== Proteome of hypothalamus from wild-type diet-induced obese male mice [1-288 of 6344] ==

The hypothalamus, the brain region that controls appetite and energy balance, was dissected from wild-type male mice made obese by high-fat feeding. These animals were controls in a study of mice lacking inceptor, an inhibitor of insulin and IGF1 receptor signalling. Tissue lysates were measured by label-free data-independent mass spectrometry.

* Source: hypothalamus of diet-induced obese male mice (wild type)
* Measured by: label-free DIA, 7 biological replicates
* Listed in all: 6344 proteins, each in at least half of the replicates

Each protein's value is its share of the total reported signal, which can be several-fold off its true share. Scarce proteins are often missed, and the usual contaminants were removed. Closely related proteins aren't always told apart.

1. Ckb – Creatine kinase B-type: 4.4%
2. Hba-a1 – Isoform of P01942, GLOBIN domain-containing protein: 2.4%
3. Atp5f1b – ATP synthase F(1) complex catalytic subunit beta, mitochondrial: 2.2%
4. Tuba4a – Tubulin alpha-4A chain: 1.9%
5. Gapdh – Glyceraldehyde-3-phosphate dehydrogenase: 1.7%
6. Tubb2a – Tubulin beta-2A chain: 1.3%
7. Dpysl2 – Dihydropyrimidinase-related protein 2: 1.2%
8. Hbb-bs – GLOBIN domain-containing protein: 1.1%
9. Tubb4b – Tubulin beta-4B chain: 1%
10. Actb/Actg1 – Actin, cytoplasmic 1: 0.97%
11. H4c1 – Histone H4: 0.75%
12. Plp1 – Myelin proteolipid protein: 0.74%
13. Atp1b1 – Sodium/potassium-transporting ATPase subunit beta-1: 0.64%
14. Lsamp – Limbic system-associated membrane protein: 0.62%
15. Cnp – 2',3'-cyclic-nucleotide 3'-phosphodiesterase: 0.62%
16. Tpi1 – Triosephosphate isomerase: 0.59%
17. Mdh1 – Malate dehydrogenase, cytoplasmic: 0.55%
18. Eef1a1 – Elongation factor 1-alpha 1: 0.55%
19. Camk2a – Isoform of P11798, Calcium/calmodulin-dependent protein kinase: 0.55%
20. Mdh2 – Malate dehydrogenase, mitochondrial: 0.53%
21. Atp1a2 – Sodium/potassium-transporting ATPase subunit alpha-2: 0.51%
22. Crmp1 – Isoform of P97427, Amidohydro-rel domain-containing protein: 0.48%
23. Hsp90ab1 – Heat shock protein HSP 90-beta: 0.48%
24. Stxbp1 – Syntaxin-binding protein 1: 0.47%
25. Prdx5 – Peroxiredoxin-5, mitochondrial: 0.47%
26. Hspa8 – Heat shock cognate 71 kDa protein: 0.46%
27. Cycs – Cytochrome c, somatic: 0.43%
28. Mbp – Myelin basic protein: 0.42%
29. Pkm – Pyruvate kinase PKM: 0.41%
30. Cltc – Clathrin heavy chain 1: 0.39%
31. Aldoa – Fructose-bisphosphate aldolase A: 0.39%
32. Tuba1c – Tubulin alpha-1C chain: 0.39%
33. Hbb-b1 – Hemoglobin subunit beta-1: 0.38%, seen in 4 of 7
34. Mif – Macrophage migration inhibitory factor: 0.37%
35. Cox6c – Cytochrome c oxidase subunit 6C: 0.36%
36. Sptbn1 – Spectrin beta chain, non-erythrocytic 1: 0.35%
37. Ywhae – 14-3-3 protein epsilon: 0.34%
38. Slc25a5 – ADP/ATP translocase 2: 0.34%
39. Gnb1 – Guanine nucleotide-binding protein G(I)/G(S)/G(T) subunit beta-1: 0.33%
40. Ywhaz – 14-3-3 protein zeta/delta: 0.32%
41. Tubb5 – Tubulin beta-5 chain: 0.31%
42. Gpi – Glucose-6-phosphate isomerase: 0.31%
43. Atp6v1a – V-type proton ATPase catalytic subunit A: 0.31%
44. Hspe1 – 10 kDa heat shock protein, mitochondrial: 0.3%
45. Tubb3 – Tubulin beta-3 chain: 0.29%
46. Ca2 – Carbonic anhydrase 2: 0.29%
47. Ckmt1 – Creatine kinase U-type, mitochondrial: 0.29%
48. Atp5pd – ATP synthase peripheral stalk subunit d, mitochondrial: 0.28%
49. Arhgdia – Rho GDP-dissociation inhibitor 1: 0.28%
50. Nme1 – Nucleoside diphosphate kinase A: 0.28%
51. Alb – Albumin: 0.26%
52. Nsf – Vesicle-fusing ATPase: 0.26%
53. Slc25a3 – Solute carrier family 25 member 3: 0.26%
54. Vdac1 – Non-selective voltage-gated ion channel VDAC1: 0.25%
55. Got1 – Aspartate aminotransferase, cytoplasmic: 0.25%
56. Thy1 – Thy-1 membrane glycoprotein: 0.25%
57. Pcp4 – Calmodulin regulator protein PCP4: 0.25%
58. Vdac2 – Non-selective voltage-gated ion channel VDAC2: 0.25%
59. Otub1 – Ubiquitin thioesterase OTUB1: 0.24%
60. Got2 – Aspartate aminotransferase, mitochondrial: 0.24%
61. Rps27a – Ubiquitin-ribosomal protein eS31 fusion protein: 0.24%
62. Idh3a – Isocitrate dehydrogenase [NAD] subunit alpha, mitochondrial: 0.24%
63. Glud1 – Glutamate dehydrogenase 1, mitochondrial: 0.24%
64. Arf3/Arf1 – ADP-ribosylation factor 3: 0.23%
65. Atp5f1a – ATP synthase F(1) complex subunit alpha, mitochondrial: 0.23%
66. Ldhb – L-lactate dehydrogenase B chain: 0.23%
67. Cfl1 – Cofilin-1: 0.22%
68. S100b – Protein S100-B: 0.22%
69. Dnm1 – Dynamin-1: 0.22%
70. Sod2 – Superoxide dismutase [Mn], mitochondrial: 0.21%
71. Eif5a – Eukaryotic translation initiation factor 5A-1: 0.2%
72. Pgk1 – Phosphoglycerate kinase 1: 0.2%
73. Stmn1 – Stathmin: 0.19%
74. Calm1/Calm2/Calm3 – Calmodulin-1: 0.19%
75. Sod1 – Superoxide dismutase [Cu-Zn]: 0.19%
76. Atp6v0d1 – V-type proton ATPase subunit d 1: 0.19%
77. Gnb2 – Guanine nucleotide-binding protein G(I)/G(S)/G(T) subunit beta-2: 0.19%
78. Cox6b1 – Cytochrome c oxidase subunit 6B1: 0.19%
79. Glul – Glutamine synthetase: 0.18%
80. Mog – Myelin-oligodendrocyte glycoprotein: 0.18%
81. Glo1 – Lactoylglutathione lyase: 0.18%
82. Cox7c – Cytochrome c oxidase subunit 7C, mitochondrial: 0.18%
83. Suclg1 – Succinate--CoA ligase [ADP/GDP-forming] subunit alpha, mitochondrial: 0.18%
84. Hpcal4 – Hippocalcin-like protein 4: 0.18%
85. Qdpr – Dihydropteridine reductase: 0.17%
86. Rtn3 – Reticulon-3: 0.17%
87. Ncam1 – Neural cell adhesion molecule 1: 0.17%
88. Pgam1 – Phosphoglycerate mutase 1: 0.17%
89. Slc25a22 – Mitochondrial glutamate carrier 1: 0.17%
90. Atp5po – ATP synthase peripheral stalk subunit OSCP, mitochondrial: 0.17%
91. Aco2 – Aconitate hydratase, mitochondrial: 0.17%
92. Gnao1 – Guanine nucleotide-binding protein G(o) subunit alpha: 0.16%
93. Pebp1 – Phosphatidylethanolamine-binding protein 1: 0.16%
94. Ndufv1 – NADH dehydrogenase [ubiquinone] flavoprotein 1, mitochondrial: 0.16%
95. Gpm6a – Neuronal membrane glycoprotein M6-a: 0.16%
96. Hk1 – Hexokinase-1: 0.16%
97. Slc6a11 – Sodium- and chloride-dependent GABA transporter 3: 0.16%
98. Fh – Fumarate hydratase, mitochondrial: 0.15%
99. Nptn – Neuroplastin: 0.15%
100. Eno1 – Alpha-enolase: 0.15%
101. Ywhag – 14-3-3 protein gamma: 0.15%
102. Ndufa4 – Cytochrome c oxidase subunit NDUFA4: 0.15%
103. Atp6v1e1 – V-type proton ATPase subunit E 1: 0.15%
104. Pcsk1n – ProSAAS: 0.15%
105. Atp5f1c – ATP synthase F(1) complex subunit gamma, mitochondrial: 0.15%
106. Ckm – Creatine kinase M-type: 0.15%
107. Rhoa – Transforming protein RhoA: 0.15%
108. Wdr1 – WD repeat-containing protein 1: 0.14%
109. Ncdn – Neurochondrin: 0.14%
110. Ube2v2 – Ubiquitin-conjugating enzyme E2 variant 2: 0.14%
111. Hint1 – Adenosine 5'-monophosphoramidase HINT1: 0.14%
112. Kras – GTPase KRas: 0.14%
113. Snca – Alpha-synuclein: 0.14%
114. Ldha – L-lactate dehydrogenase A chain: 0.14%
115. H2bc7 – Histone H2B type 1-F/J/L: 0.14%, seen in 4 of 7
116. Tmx4 – Thioredoxin-related transmembrane protein 4: 0.14%
117. Ap2s1 – AP-2 complex subunit sigma: 0.14%
118. Eef1a2 – Elongation factor 1-alpha 2: 0.14%
119. Dbi – Acyl-CoA-binding protein: 0.13%
120. Cryab – Alpha-crystallin B chain: 0.13%
121. Sptan1 – Spectrin alpha chain, non-erythrocytic 1: 0.13%
122. Sytl2 – Synaptotagmin-like protein 2: 0.13%
123. Ddah1 – N(G),N(G)-dimethylarginine dimethylaminohydrolase 1: 0.13%
124. Prdx6 – Isoform of O08709, Peroxiredoxin-6: 0.13%
125. Septin5 – Isoform of Q9Z2Q6, Septin-5: 0.12%
126. Epb41l3 – Band 4.1-like protein 3: 0.12%
127. Pfkm – ATP-dependent 6-phosphofructokinase, muscle type: 0.12%
128. Ppp3ca – Protein phosphatase 3 catalytic subunit alpha: 0.12%
129. Usp5 – Ubiquitin carboxyl-terminal hydrolase 5: 0.12%
130. Ndufs1 – NADH-ubiquinone oxidoreductase 75 kDa subunit, mitochondrial: 0.12%
131. Cadm3 – Cell adhesion molecule 3: 0.12%
132. Ndufa7 – NADH dehydrogenase [ubiquinone] 1 alpha subcomplex subunit 7: 0.12%
133. Hspd1 – 60 kDa heat shock protein, mitochondrial: 0.12%
134. Slc25a11 – Mitochondrial 2-oxoglutarate/malate carrier protein: 0.12%
135. Slc25a4 – ADP/ATP translocase 1: 0.11%
136. Cs – Citrate synthase, mitochondrial: 0.11%
137. Dpysl5 – Dihydropyrimidinase-related protein 5: 0.11%
138. Mag – Myelin-associated glycoprotein: 0.11%
139. Ap2m1 – AP-2 complex subunit mu: 0.11%
140. Sh3gl2 – Endophilin-A1: 0.11%
141. Map1lc3a – Microtubule-associated protein 1 light chain 3 alpha: 0.11%
142. Sirt2 – NAD-dependent protein deacetylase sirtuin-2: 0.11%
143. Tuba8 – Tubulin alpha-8 chain: 0.11%
144. Atp5mf – ATP synthase F(0) complex subunit f, mitochondrial: 0.11%
145. Ywhab – 14-3-3 protein beta/alpha: 0.11%
146. Atp6v0a1 – V-type proton ATPase 116 kDa subunit a 1: 0.11%
147. Gstm1 – Glutathione S-transferase Mu 1: 0.11%
148. Sirpa – Tyrosine-protein phosphatase non-receptor type substrate 1: 0.11%
149. Ube2n – Ubiquitin-conjugating enzyme E2 N: 0.11%
150. Uqcrc1 – Cytochrome b-c1 complex subunit 1, mitochondrial: 0.11%
151. Ak1 – Adenylate kinase isoenzyme 1: 0.11%
152. Stip1 – Stress-induced-phosphoprotein 1: 0.1%
153. Prdx1 – Peroxiredoxin-1: 0.1%
154. Tubb2b – Tubulin beta-2B chain: 0.1%
155. Ndufv2 – NADH dehydrogenase [ubiquinone] flavoprotein 2, mitochondrial: 0.1%
156. Uqcrb – Cytochrome b-c1 complex subunit 7: 0.1%
157. Uqcrc2 – Cytochrome b-c1 complex subunit 2, mitochondrial: 0.099%
158. Atp1a1 – Sodium/potassium-transporting ATPase subunit alpha-1: 0.098%
159. Ppp2r1a – Serine/threonine-protein phosphatase 2A 65 kDa regulatory subunit A alpha isoform: 0.096%
160. Ap2a1 – AP-2 complex subunit alpha-1: 0.096%
161. Ppia – Peptidyl-prolyl cis-trans isomerase A: 0.095%
162. Fth1 – Ferritin heavy chain: 0.094%
163. Slc3a2 – Amino acid transporter heavy chain SLC3A2: 0.093%
164. Capza2 – F-actin-capping protein subunit alpha-2: 0.093%
165. Ndufs5 – NADH dehydrogenase [ubiquinone] iron-sulfur protein 5: 0.092%
166. Slc25a12 – Electrogenic aspartate/glutamate antiporter SLC25A12, mitochondrial: 0.092%
167. Sv2a – Synaptic vesicle glycoprotein 2A: 0.092%
168. Aldh2 – Aldehyde dehydrogenase, mitochondrial: 0.092%
169. Pura – Transcriptional activator protein Pur-alpha: 0.092%
170. Mapt – Isoform of P10637, Microtubule-associated protein: 0.092%
171. Gsta4 – Glutathione S-transferase A4: 0.091%
172. H2ax – Histone H2AX: 0.091%
173. Ndufa13 – NADH dehydrogenase [ubiquinone] 1 alpha subcomplex subunit 13: 0.09%
174. Lin7a – Protein lin-7 homolog A: 0.09%
175. Atp5mg – ATP synthase F(0) complex subunit g, mitochondrial: 0.089%
176. Sh3glb2 – Endophilin-B2: 0.089%
177. Rps9 – Small ribosomal subunit protein uS4: 0.088%
178. Cldn11 – Claudin-11: 0.088%
179. Tkt – Transketolase: 0.087%
180. Hnrnpk – Heterogeneous nuclear ribonucleoprotein K: 0.087%
181. Cox7a2 – Cytochrome c oxidase subunit 7A2, mitochondrial: 0.086%
182. Tomm70 – Mitochondrial import receptor subunit TOM70: 0.086%
183. Pgrmc1 – Membrane-associated progesterone receptor component 1: 0.085%
184. Atp5f1d – ATP synthase F(1) complex subunit delta, mitochondrial: 0.085%
185. Cd81 – CD81 antigen: 0.084%
186. Rab11b – Ras-related protein Rab-11B: 0.084%
187. Ndufa10 – NADH dehydrogenase [ubiquinone] 1 alpha subcomplex subunit 10, mitochondrial: 0.084%
188. Asrgl1 – Isoaspartyl peptidase/L-asparaginase: 0.083%
189. Slc4a4 – Isoform of O88343, Anion exchange protein: 0.083%
190. Ndufs2 – NADH dehydrogenase [ubiquinone] iron-sulfur protein 2, mitochondrial: 0.083%
191. Sema6d – Semaphorin-6D: 0.082%
192. Txn – Thioredoxin: 0.081%
193. Atp6v1b2 – V-type proton ATPase subunit B, brain isoform: 0.081%
194. Ndufa12 – NADH dehydrogenase [ubiquinone] 1 alpha subcomplex subunit 12: 0.081%
195. Uqcrfs1 – Cytochrome b-c1 complex subunit Rieske, mitochondrial: 0.081%
196. Cox4i1 – Cytochrome c oxidase subunit 4 isoform 1, mitochondrial: 0.081%
197. Hsp90aa1 – Heat shock protein HSP 90-alpha: 0.08%
198. Gdi2 – Rab GDP dissociation inhibitor beta: 0.079%
199. Cox5b – Cytochrome c oxidase subunit 5B, mitochondrial: 0.079%
200. Idh3g – Isocitrate dehydrogenase [NAD] subunit gamma 1, mitochondrial: 0.079%
201. Cplx2 – Complexin-2: 0.079%
202. Ndufa9 – NADH dehydrogenase [ubiquinone] 1 alpha subcomplex subunit 9, mitochondrial: 0.078%
203. Dynll1 – Dynein light chain 1, cytoplasmic: 0.077%
204. Rps4x – Small ribosomal subunit protein eS4: 0.077%
205. Vdac3 – Non-selective voltage-gated ion channel VDAC3: 0.077%
206. Hnrnpa3 – Heterogeneous nuclear ribonucleoprotein A3: 0.077%
207. Pygb – Glycogen phosphorylase, brain form: 0.077%
208. Hpca – Neuron-specific calcium-binding protein hippocalcin: 0.077%
209. Szt2 – KICSTOR complex protein SZT2: 0.077%
210. Hnrnpl – Isoform of Q8R081, Heterogeneous nuclear ribonucleoprotein L: 0.076%
211. Pvalb – Parvalbumin alpha: 0.076%
212. Vps45 – Vacuolar protein sorting-associated protein 45: 0.075%
213. Dnm1l – Dynamin-1-like protein: 0.075%
214. Septin11 – Isoform of Q8C1B7, Septin-11: 0.074%
215. Cisd1 – CDGSH iron-sulfur domain-containing protein 1: 0.073%
216. Sfxn5 – Sideroflexin-5: 0.073%
217. Stx1b – Syntaxin-1B: 0.073%
218. Abat – 4-aminobutyrate aminotransferase, mitochondrial: 0.072%
219. Trim2 – Tripartite motif-containing protein 2: 0.072%
220. Dnm3 – Dynamin-3: 0.072%
221. Clta – Isoform of O08585, Clathrin light chain: 0.071%
222. Atic – Bifunctional purine biosynthesis protein ATIC: 0.071%
223. Napg – Gamma-soluble NSF attachment protein: 0.07%
224. Basp1 – Brain acid soluble protein 1: 0.07%
225. Prkar2b – cAMP-dependent protein kinase type II-beta regulatory subunit: 0.07%
226. Pdha1 – Pyruvate dehydrogenase E1 component subunit alpha, somatic form, mitochondrial: 0.07%
227. Hnrnpa2b1 – Heterogeneous nuclear ribonucleoproteins A2/B1: 0.07%
228. Eno2 – Gamma-enolase: 0.07%
229. Ank2 – Ankyrin-2: 0.07%
230. Prdx2 – Peroxiredoxin-2: 0.069%
231. Atp5mj – ATP synthase F(0) complex subunit j, mitochondrial: 0.068%
232. Ndufa8 – NADH dehydrogenase [ubiquinone] 1 alpha subcomplex subunit 8: 0.068%
233. Cox5a – Cytochrome c oxidase subunit 5A, mitochondrial: 0.068%
234. Uchl1 – Ubiquitin carboxyl-terminal hydrolase isozyme L1: 0.067%
235. Mtco2 – Cytochrome c oxidase subunit 2: 0.067%
236. Atp1a3 – Sodium/potassium-transporting ATPase subunit alpha-3: 0.067%
237. Pafah1b2 – Platelet-activating factor acetylhydrolase IB subunit alpha2: 0.066%
238. Ptges3 – Prostaglandin E synthase 3: 0.066%
239. Uqcrh – Cytochrome b-c1 complex subunit 6, mitochondrial: 0.066%
240. Efhd2 – Isoform of Q9D8Y0, EF-hand domain-containing protein D2: 0.066%
241. Gm20441 – Gm20441 readthrough, Predicted gene 20441: 0.065%
242. Arf5 – ADP-ribosylation factor 5: 0.064%
243. Lancl1 – Glutathione S-transferase LANCL1: 0.063%
244. Pacsin1 – Protein kinase C and casein kinase substrate in neurons protein 1: 0.063%
245. Septin7 – Isoform of O55131, Septin-7: 0.063%
246. Cct2 – T-complex protein 1 subunit beta: 0.062%
247. Psat1 – Phosphoserine aminotransferase: 0.062%
248. Ndrg2 – Protein NDRG2: 0.062%
249. Fkbp1a – Peptidyl-prolyl cis-trans isomerase FKBP1A: 0.062%
250. Vcp – Transitional endoplasmic reticulum ATPase: 0.061%
251. Mtch2 – Mitochondrial carrier homolog 2: 0.061%
252. Timm9 – Mitochondrial import inner membrane translocase subunit Tim9: 0.061%
253. Ap2b1 – AP-2 complex subunit beta: 0.06%
254. Cfl2 – Cofilin-2: 0.06%
255. Fabp3 – Fatty acid-binding protein, heart: 0.06%
256. Rpl7a – Large ribosomal subunit protein eL8: 0.06%
257. Cadm4 – Cell adhesion molecule 4: 0.059%
258. Rhob – Rho-related GTP-binding protein RhoB: 0.059%
259. Gm20390 – Gm20390 readthrough, Nucleoside diphosphate kinase: 0.059%
260. Dlst – Dihydrolipoyllysine-residue succinyltransferase component of 2-oxoglutarate dehydrogenase complex, mitochondrial: 0.059%
261. Snap25 – Synaptosomal-associated protein 25: 0.059%
262. Tubb4a – Tubulin beta-4A chain: 0.058%
263. Rps18 – Small ribosomal subunit protein uS13: 0.058%
264. Septin3 – Isoform of Q9Z1S5, Septin-type G domain-containing protein: 0.058%
265. Actr2 – Actin-related protein 2: 0.058%
266. Gsto1 – Glutathione S-transferase omega-1: 0.058%
267. Pabpc1 – Polyadenylate-binding protein 1: 0.058%
268. Arpc1a – Actin-related protein 2/3 complex subunit 1A: 0.058%
269. Hpcal1 – Hippocalcin-like protein 1: 0.058%
270. Ptprz1 – Receptor-type tyrosine-protein phosphatase zeta: 0.058%
271. Vsnl1 – Visinin-like protein 1: 0.057%
272. Gfap – Glial fibrillary acidic protein: 0.057%
273. Ncald – Neurocalcin-delta: 0.057%
274. Slc2a1 – Solute carrier family 2, facilitated glucose transporter member 1: 0.056%
275. Hsp90b1 – Endoplasmin: 0.056%
276. Fxyd6 – FXYD domain-containing ion transport regulator 6: 0.056%
277. Pitpna – Phosphatidylinositol transfer protein alpha isoform: 0.056%
278. Eef1g – Elongation factor 1-gamma: 0.056%
279. Arpc5l – Actin-related protein 2/3 complex subunit 5-like protein: 0.055%
280. Anxa5 – Annexin A5: 0.055%
281. Mapre3 – Microtubule-associated protein RP/EB family member 3: 0.055%
282. Ran – GTP-binding nuclear protein Ran: 0.055%
283. Canx – Calnexin: 0.055%
284. Mapk1 – Mitogen-activated protein kinase 1: 0.055%
285. Gstm5 – Glutathione S-transferase Mu 5: 0.055%
286. Amph – Amphiphysin: 0.055%
287. Slc32a1 – Vesicular inhibitory amino acid transporter: 0.055%
288. Ctsd – Cathepsin D: 0.055%

Brain creatine kinase, tubulins, DPYSL2 and the synaptic proteins CaMKIIα and STXBP1 rank high. The myelin proteins PLP1, MBP and CNP reflect the white matter tracts that run through the region. Haemoglobin chains point to residual blood in the tissue.